**Mus musculus Ttc36 (Tetratricopeptide repeat protein 36)**

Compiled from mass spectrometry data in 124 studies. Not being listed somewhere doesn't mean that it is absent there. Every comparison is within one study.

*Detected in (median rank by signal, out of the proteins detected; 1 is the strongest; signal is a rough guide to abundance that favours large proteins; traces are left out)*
* liver: no. 530 of 4500 (94 studies, middle half 320 to 840)
* hepatocytes: no. 1100 of 3900 (5 studies, 72 to 2400)
* kidney tubules: no. 1500 of 6100 (2 studies)
* kidney: no. 1800 of 5200 (20 studies, middle half 1400 to 2400)
* primary hepatocytes: no. 1800 of 4900 (2 studies, 280 to 3200)
* astrocytes: no. 2000 of 6100 (1 study)
* glomerulus: no. 3400 of 6300 (3 studies, 3000 to 3900)

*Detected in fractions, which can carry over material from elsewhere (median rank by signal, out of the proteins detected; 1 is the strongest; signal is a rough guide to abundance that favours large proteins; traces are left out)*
* liver, extracellular matrix: no. 170 of 2800 (1 study)
* primary hepatocytes, culture medium: no. 180 of 2900 (1 study)
* liver, nuclear extract: no. 430 of 6500 (1 study)
* liver, mitochondria: no. 420 of 2000 (1 study)
* liver, cytoplasm: no. 950 of 6600 (1 study)
* liver, post-nuclear supernatant: no. 770 of 3800 (1 study)
* liver, membranes: no. 860 of 3500 (1 study)
* kidney, nuclear extract: no. 1700 of 7200 (1 study)

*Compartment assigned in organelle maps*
* cytoplasm: liver

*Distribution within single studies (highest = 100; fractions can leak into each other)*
* liver 100, kidney 32, brain 15
* liver 100, kidney 19, brain 10
* liver 100, kidney 28

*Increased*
* kidney of C57BL/6J mice | 4 weeks vs 1 week of age | 4-fold (n=10)
* kidney of male mice | methionine-deprived diet vs control diet, both after ischemia-reperfusion injury | 2-fold (n=3)
* liver of male C57BL/6 mice | NPLC0393 vs no NPLC0393, both with CCl4 | 1.4-fold (n=3)
* liver of C57BL/6J mice | 4 weeks vs 1 week of age | 2.1-fold (n=10)
* livers of adult female mice after 24 h fasting | hepatocyte Tsc1 knockout with RagA GTP vs wild type | 1.4-fold (n=4)
* liver of mice | long-acting glucagon analogue vs vehicle, chow diet | 2.1-fold (n=4)

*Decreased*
* kidney of adult mice | unilateral ureteral obstruction vs sham operation | quantified only in Sham (n=5)
* kidney of adult male C57BL/6 mice | sepsis-associated acute kidney injury vs sepsis without kidney injury, both 24 h after LPS | 5.7-fold (n=6)
* kidney of male mice | ischemia-reperfusion injury vs sham, both on control diet | 5.5-fold (n=3)
* kidney of male mice | ischemia-reperfusion injury vs sham, both on methionine-deprived diet | 2.4-fold (n=3)
* kidney of mice with hepatocyte-specific Uox deletion and control mice | liver-specific Uox knockout vs control | 2.3-fold (n=6)
* mitochondria isolated from liver of adult C3H/HeJ mice | DEN-induced tumor vs saline-treated liver | 6.3-fold (n=8)
* mitochondria isolated from liver of adult C3H/HeJ mice | DEN-induced tumor vs nontumor tissue of DEN-treated mice | 4.2-fold (n=9)
* liver of C57BL/6N-background mice | Apc/Smad4 intestinal cancer cachexia vs wild-type littermates, females | 1.9-fold (n=2)
* liver of C57BL/6N-background mice | Apc/Smad4 intestinal cancer cachexia vs wild-type littermates, males | 1.4-fold (n=2)
* liver of BALB/c nude mice | SEKI melanoma xenograft cachexia vs tumour-free controls, females | 1.7-fold (n=2)
* liver of male C57BL/6 mice | CCl4 vs olive oil control | 1.6-fold (n=3)
* liver of LAP-tTA/tetO-MYC mice | MYC-driven hepatocellular carcinoma (MYC on) vs normal liver (MYC off) | 2.5-fold (n=9)
* liver of adult C57BL/6 mice | NRF1 knockout vs control | 1.8-fold (n=12)
* liver of mice | liver-specific Lonp1 knockout vs wild type | 3.4-fold (n=3)
* cytoplasmic fraction of livers from 3-month-old C57BL/6 mice | hepatocyte-specific Atg7 knockout vs control | 3.1-fold
* cytoplasmic fraction of livers from 3-month-old C57BL/6 mice | hepatocyte Atg7 knockout with p62 S351A vs control | 2.3-fold
* liver of adult mice | ACE2 knockout vs wild type | 1.4-fold (n=4)
* primary hepatocytes isolated from liver of adult male C57BL/6NTac mice and 2D-cultured vs liver of adult male C57BL/6NTac mice | 24 h 2D culture of primary hepatocytes vs whole liver | 2.9-fold (n=8)

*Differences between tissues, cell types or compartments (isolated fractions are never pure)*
* Mus musculus | kidney vs brain | 1.8-fold higher (n=2)
* Mus musculus nuclear extract | kidney vs liver, ZT4 | 5.9-fold lower (n=3)
* Mus musculus nuclear extract | kidney vs liver, ZT7 | 3.6-fold lower (n=3)
* Mus musculus nuclear extract | kidney vs liver, ZT10 | 12-fold lower (n=3)
* Mus musculus | liver vs brain | 6.6-fold higher (n=2)
* Mus musculus | liver vs brain | 9.7-fold higher (n=2)
* Mus musculus membranes | lung vs liver | 8.4-fold lower (n=3)
* Mus musculus nuclear extract | lung vs liver, ZT7 | quantified only in Liver ZT7 (n=3)
* Mus musculus nuclear extract | lung vs liver, ZT10 | quantified only in Liver ZT10 (n=3)